== Serotype 2 fimbrial subunit (fim2) in Bordetella pertussis ==

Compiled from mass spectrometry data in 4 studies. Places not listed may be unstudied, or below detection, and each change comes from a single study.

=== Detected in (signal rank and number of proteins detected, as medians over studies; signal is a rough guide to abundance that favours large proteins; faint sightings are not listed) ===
• cultured cells | #690 of 1500 (4 studies, 210 to 1500)

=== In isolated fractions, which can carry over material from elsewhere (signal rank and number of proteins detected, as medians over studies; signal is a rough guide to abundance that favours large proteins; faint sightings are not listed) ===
• cultured cells, culture medium | #45 of 710 (1 study)

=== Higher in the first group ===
• Bordetella pertussis Tohama I cultured in Steiner-Scholte medium | hfq deletion vs wild type, both in iron-replete medium | 1.5x (n=4)
• Bordetella pertussis Tohama I cultured in Steiner-Scholte medium | iron-depleted vs iron-replete medium, wild type | 1.8x (n=4)

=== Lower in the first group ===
• Bordetella pertussis Tohama I bacterial cells grown in Stainer-Scholte medium | JN1 rplN 5'-UTR mutant vs wild type | 2.8x (n=3)
• TCA-precipitated culture supernatant of Bordetella pertussis Tohama I grown in Stainer-Scholte medium | JN1 rplN 5'-UTR mutant vs wild type | 91x (n=3)
• Bordetella pertussis Tohama I cells grown in Stainer-Scholte medium | 50 mM MgSO4 modulating conditions vs non-modulating conditions, in wild type | 7.1x (n=5)